== Git1 – ARF GTPase-activating protein GIT1 in Rattus norvegicus ==

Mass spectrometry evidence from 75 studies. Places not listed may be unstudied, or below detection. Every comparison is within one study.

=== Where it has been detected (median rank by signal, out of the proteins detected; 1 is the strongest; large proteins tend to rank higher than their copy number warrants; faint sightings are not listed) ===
spermatids [rank 260 of 4200 (1 study)]
spermatocytes [rank 460 of 4300 (1 study)]
medial prefrontal cortex [rank 620 of 4500 (1 study)]
testis [rank 550 of 3000 (4 studies, 490 to 1100)]
hippocampus [rank 760 of 4400 (9 studies, middle half 670 to 920)]
neocortex [rank 720 of 3300 (1 study)]
medial amygdala [rank 860 of 4500 (1 study)]
INS-1 cells [rank 950 of 5000 (1 study)]
lateral septum [rank 840 of 3800 (1 study)]
frontal cortex [rank 1100 of 5800 (2 studies, 660 to 1400)]
Sertoli cells [rank 1000 of 4400 (1 study)]
nucleus accumbens [rank 1200 of 5900 (2 studies, 1100 to 1300)]
lung [rank 1200 of 5100 (3 studies, 820 to 1500)]
cerebellum molecular layer [rank 1200 of 5100 (1 study)]
cortical neurons [rank 960 of 3300 (2 studies, 740 to 1200)]
cerebellar white matter [rank 1200 of 4900 (1 study)]
trigeminal ganglion [rank 1200 of 4800 (1 study)]
NR8383 macrophages [rank 620 of 1300 (1 study)]
brain [rank 990 of 3200 (9 studies, middle half 710 to 1500)]
NR8383 cells [rank 1100 of 3700 (2 studies, 690 to 1400)]
INS-1E cells [rank 1400 of 6300 (2 studies, 1100 to 1700)]
visual cortex [rank 880 of 1900 (1 study)]
oligodendrocyte precursor cells [rank 1200 of 3400 (1 study)]
primitive heart tube [rank 1800 of 7100 (1 study)]
neurointermediate lobe of pituitary [rank 1900 of 7400 (2 studies, 1200 to 2600)]
muscle [rank 880 of 1400 (1 study)]
C6 cells [rank 870 of 1300 (1 study)]
cerebral cortex [rank 1500 of 3900 (1 study)]
spleen [rank 1300 of 2600 (1 study)]
left ventricle [rank 1900 of 5400 (1 study)]
spinal cord [rank 2000 of 5500 (4 studies, 1600 to 2900)]
INS-1 832/13 cells [rank 1500 of 3200 (1 study)]
right ventricle [rank 1900 of 5300 (1 study)]
right atrium [rank 2100 of 5700 (1 study)]
left atrium [rank 2100 of 5600 (1 study)]
glomerulus [rank 2300 of 6200 (1 study)]
cardiomyocytes [rank 2100 of 4700 (2 studies)]
heart left ventricle [rank 1900 of 3600 (2 studies, 1700 to 2100)]
cultured neuronal cells [rank 2500 of 6300 (1 study)]
kidney [rank 2400 of 5100 (5 studies, 1700 to 3900)]
heart [rank 2200 of 4500 (6 studies, 1400 to 3000)]
heart primordium [rank 2800 of 7200 (1 study)]
PC12 cells [rank 1900 of 2900 (2 studies, 1000 to 2700)]
skeletal muscle [rank 2200 of 3400 (1 study)]
kidney tubules [rank 3100 of 5900 (1 study)]
submandibular gland [rank 2900 of 4700 (1 study)]
bone marrow mesenchymal stromal cells [rank 3900 of 7300 (1 study)]

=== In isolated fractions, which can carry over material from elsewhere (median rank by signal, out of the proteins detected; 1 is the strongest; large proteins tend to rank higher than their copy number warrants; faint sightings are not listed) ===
spermatids, manchette [rank 82 of 1700 (1 study)]
frontal cortex, synaptosomes [rank 560 of 6700 (1 study)]
cultured neurons, membranes [rank 360 of 2300 (1 study)]
hippocampus, synaptosomes [rank 420 of 2100 (1 study)]
INS-1E cells, cytoplasm [rank 970 of 6800 (1 study)]
brain, synaptic vesicles [rank 670 of 3200 (1 study)]
hippocampus, synaptoneurosomes [rank 790 of 3800 (1 study)]
INS-1E cells, nucleus [rank 1500 of 9300 (1 study)]

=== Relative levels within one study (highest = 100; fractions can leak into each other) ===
testis 100, brain 64, lung 27, spleen 20, down to liver 5
testis 100, lung 25, kidney 14, skeletal muscle 12
fractions of INS-1E cells: cytoplasm 100, nucleus 55, whole 38, membranes 12

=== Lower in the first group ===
angiotumoroids of primary rat breast tumor cells co-cultured with adipose-derived microvascular fragments in low-attachment culture vs spheroids of primary rat breast tumor cells grown in low-attachment culture | angiotumoroid (tumor cells plus microvascular fragments) vs tumor cell spheroid | 1.7× (n=4)

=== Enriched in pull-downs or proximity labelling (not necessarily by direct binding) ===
anti-AKAP2 immunoprecipitations from primary rat cardiac fibroblasts | AKAP2 immunoprecipitation vs control IgG | quantified only in AKAP2 IP (n=3)
GST-14-3-3 epsilon pull-downs from cortical neuron lysate of embryonic rats | wild-type 14-3-3 pull-down vs K49E mutant 14-3-3 pull-down, both with vehicle | quantified only in WT vehicle (n=3)
anti-PAK1 or control IgG immunoprecipitates from primary rat oligodendrocyte cultures | PAK1 immunoprecipitation vs control IgG immunoprecipitation | quantified only in PAK1 IP (n=5)

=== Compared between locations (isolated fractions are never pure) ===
Rattus norvegicus brain | synaptic vesicle fraction vs synaptosome fraction | 1.8× lower (n=3)
Rattus norvegicus INS-1E cells | cytoplasm vs total lysate | 1.9× higher (n=3)
Rattus norvegicus INS-1E cells | membrane fraction vs total lysate | 3.8× lower (n=3)
Rattus norvegicus | kidney vs lung | 2.5× lower (n=8, technical repeats)
Rattus norvegicus | tubules vs glomeruli, after ex vivo perifusion | 2.3× lower (n=3)
Rattus norvegicus | liver vs brain | 14× lower (n=8, technical repeats)
Rattus norvegicus | lung vs kidney | 1.6× higher (n=4)
Rattus norvegicus | skeletal muscle vs liver, both fresh frozen | 7.3× higher (n=4)
Rattus norvegicus | testis vs liver, both fresh frozen | 20× higher (n=4)
Rattus norvegicus | testis vs kidney | 7.2× higher (n=4)

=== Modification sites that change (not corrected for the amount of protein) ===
S570 phosphorylation (Q9Z272): differentiated rat L6 myotubes | aripiprazole vs untreated | 2.1× higher (n=4)
S570 phosphorylation (Q9Z272): differentiated rat L6 myotubes | hyperosmotic stress vs untreated | 3.6× lower (n=3)
S573 phosphorylation (Q9Z272): differentiated rat L6 myotubes | aripiprazole vs untreated | 1.6× higher (n=4)
S573 phosphorylation (Q9Z272): differentiated rat L6 myotubes | hyperosmotic stress vs untreated | 3.6× lower (n=3)
S601 phosphorylation (Q9Z272): differentiated rat L6 myotubes | aripiprazole vs untreated | 1.6× higher (n=4)
S605 phosphorylation (Q9Z272): differentiated rat L6 myotubes | aripiprazole vs untreated | 1.7× higher (n=4)